SESN1 (Sestrin-1) in Homo sapiens [Q9Y6P5]

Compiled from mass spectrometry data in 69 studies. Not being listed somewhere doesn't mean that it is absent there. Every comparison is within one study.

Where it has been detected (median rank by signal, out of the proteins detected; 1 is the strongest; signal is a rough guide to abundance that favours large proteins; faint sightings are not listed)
* skeletal muscle; no. 1400 of 3100 (8 studies, middle half 1100 to 1500)
* skeletal muscle fibers; no. 1300 of 2200 (3 studies, 1000 to 1500)
* bone marrow plasma cells; no. 2300 of 5900 (1 study)
* soleus muscle; no. 2100 of 4700 (2 studies, 1400 to 2800)
* blood; no. 2000 of 3400 (1 study)
* MM.1S cells; no. 3100 of 6900 (4 studies, 2900 to 4100)
* THP-1 macrophages; no. 3100 of 5600 (2 studies, 3000 to 3200)
* Ramos cells; no. 3500 of 6800 (1 study)
* blastocyst; no. 3700 of 5800 (1 study)
* HEK293 cells; no. 4600 of 8500 (10 studies, middle half 4400 to 5300)
* THP-1 cells; no. 3900 of 6200 (1 study)
* left ventricle; no. 4000 of 6200 (3 studies, 3400 to 4100)
* Flp-In 293 cells; no. 4500 of 7700 (1 study)
* K562 cells; no. 4700 of 8100 (3 studies, 4600 to 5200)
* NCI-H929 cells; no. 5000 of 8500 (1 study)
* HEK293T cells; no. 5600 of 9600 (3 studies, 5500 to 6600)
* T-REx-293 cells; no. 5500 of 8900 (1 study)
* SK-MEL-28 cells; no. 6100 of 11000 (1 study)
* KBM-7 cells; no. 5100 of 7500 (1 study)
* NALM-6 cells; no. 5500 of 8100 (1 study)
* HEK293 Flp-In cells; no. 5600 of 8400 (1 study)
* JJN-3 cells; no. 5800 of 8400 (1 study)

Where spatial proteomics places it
* cytosol, including cytoskeleton; HCC827 cells, MCF7 cells, U251 cells
* cytosol; NCI-H2009 cells, HEK293 cells

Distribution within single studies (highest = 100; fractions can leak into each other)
* TALL-104 cells 100, COG-LL-394h cells 99, NALM-16 cells 87, RPMI-8402 cells 86, down to 380 cells 28
* HEK293T cells 100, RPE1 cells 48, U2OS cells 48, HCT116 cells 32

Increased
* human HEK293T cells; chronic heat stress 39 °C for 1 day vs 37 °C, wild type: 1.6x (n=3)
* human HEK293T cells; chronic heat stress 39 °C for 4 days vs 37 °C, Hsp90α knockout: 1.6x (n=3)
* human hiPSC-derived Ngn2-induced neurons vs human hiPSCs; Ngn2-induced neurons (18 days) vs hiPSCs: 10x (n=2)
* H9 human embryonic stem cells differentiating into induced neurons by NGN2 induction; day 2 vs day 0 of neuronal differentiation: 1.6x (n=2)
* H9 human embryonic stem cells differentiating into induced neurons by NGN2 induction; day 4 vs day 0 of neuronal differentiation: 2.3x (n=2)
* H9 human embryonic stem cells differentiating into induced neurons by NGN2 induction; day 6 vs day 0 of neuronal differentiation: 1.7x (n=2)
* H9 human embryonic stem cells differentiating into induced neurons by NGN2 induction; day 8 vs day 0 of neuronal differentiation: 1.8x (n=2); this study has 2 more such comparisons
* human NB1 neuroblastoma cells; ALKAL2 with lorlatinib vs ALKAL2 alone, 24 h: 1.4x (n=2)
* human PANC-1 pancreatic cancer cells; RMC-7977 (168 h) vs DMSO: 1.9x (n=3)
* human ReNcell neural stem cells differentiated into neurons; day 18 vs day 0 of neuronal induction, 2D culture: 1.3x (n=2)
* human ReNcell neural stem cells differentiated into neurons; day 18 vs day 0 of neuronal induction, 3D culture: 1.5x (n=2)
* human SEM B-cell acute lymphoblastic leukemia cells carrying an auxin-inducible degron on CTCF; CTCF degradation by IAA (48 h) vs untreated: 1.6x (n=3)
* PMA-differentiated human THP-1 macrophages vs human THP-1 cells; PMA-differentiated M0 macrophages vs undifferentiated THP-1 monocytes: 2.4x (n=3)
* human naive pluripotent stem cells differentiated in 2D culture toward trophectoderm; 2% DMSO vs N2B27 medium without DMSO: 1.5x
* human U251 glioblastoma cells under continuous temozolomide treatment; temozolomide for 6 days vs untreated: 1.6x (n=5)

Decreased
* human HEK293 cells; MFN1-FLAG re-expression vs MFN1 knockout: 1.8x (n=5)
* human HepG2 hepatoma cells; diclofenac plus interleukin-6 vs interleukin-6 alone: 1.7x (n=3)
* human MDA-MB-231 breast cancer cells; WEHI-092 (6 h) vs DMSO: quantified only in control 6 h (n=5)
* human PSN1 pancreatic cancer cells; JNJ-64619178 plus indisulam (96 h) vs DMSO: 2.2x (n=8)
* in vitro differentiated human SGBS adipocytes; 10 µM TBBPA vs DMSO (8 days): 2.6x (n=4)
* in vitro differentiated human SGBS adipocytes; 10 µM TCBPA vs DMSO (8 days): 1.8x (n=4)
* PMA-differentiated human THP-1 macrophages; MVA infection (12 h) vs mock-infected (12 h): 1.5x (n=2)
* PMA-differentiated human THP-1 macrophages; MVA infection with cytosine arabinoside (12 h) vs mock-infected (12 h): 1.6x (n=2)
* PMA-differentiated human THP-1 macrophages; M2-like polarization (IL-4 + IL-13) vs M0 macrophages: 1.5x (n=3)

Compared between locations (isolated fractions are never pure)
* Homo sapiens CD4+ T cells; membrane/organelle fraction vs cytosol, resting cells: 1.8x lower (n=3)

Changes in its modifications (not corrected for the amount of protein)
* S313 phosphorylation (Q9Y6P5): washed blood platelets from healthy adult volunteers; CRP-XL (10 µg/ml, 5 min) vs resting: 1.5x lower (n=5)
* S314 phosphorylation (Q9Y6P5): differentiated human SGBS adipocytes at day 12; 2 µM rosiglitazone vs solvent control: quantified only in rosiglitazone (n=4)